**Sept7 (Septin-7) in Mus musculus**

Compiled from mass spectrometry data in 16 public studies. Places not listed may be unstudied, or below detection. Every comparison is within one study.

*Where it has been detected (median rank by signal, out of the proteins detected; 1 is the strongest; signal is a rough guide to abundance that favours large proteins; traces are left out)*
• cortical astrocytes: #230 of 3900 (2 studies, 230 to 240)
• pancreatic ductal adenocarcinoma xenograft (Homo sapiens with Mus musculus): #280 of 2800 (1 study)
• ML-1 cells: #710 of 7100 (1 study)
• MH22a cells: #700 of 6300 (1 study)
• muscle: #530 of 3500 (1 study)
• NSC-34 cells: #810 of 6300 (1 study)
• lens fiber cells: #490 of 2300 (1 study)
• tendon: #540 of 2300 (1 study)
• N9 microglia: #1300 of 6300 (1 study)
• kidney (Mus musculus with Mouse kidney parvovirus): #740 of 2100 (1 study)

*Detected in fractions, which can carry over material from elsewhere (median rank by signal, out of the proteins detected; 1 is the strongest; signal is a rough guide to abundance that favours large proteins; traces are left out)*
• 4T1 cells, extracellular vesicles: #110 of 1100 (1 study)
• hippocampus, autophagic vesicles: #220 of 1800 (1 study)
• bone marrow-derived dendritic cells, phagosomes: #280 of 2300 (1 study)
• cultured cancer cell lines, extracellular vesicles: #400 of 1400 (1 study)
• pancreas, soluble fraction: #810 of 4000 (1 study)

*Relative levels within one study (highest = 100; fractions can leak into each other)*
• brain 100, kidney 17, liver 14

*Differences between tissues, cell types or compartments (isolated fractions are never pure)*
• Mus musculus; kidney vs brain: 6x lower (n=2)
• Mus musculus; liver vs brain: 7.2x lower (n=2)

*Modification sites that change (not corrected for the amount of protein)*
• S334 phosphorylation (E9Q1G8): hippocampus of adult male C57BL/6N mice; pilocarpine-induced status epilepticus vs mock treatment, both 4 h after, diazepam given to both: 1.3x lower (n=4)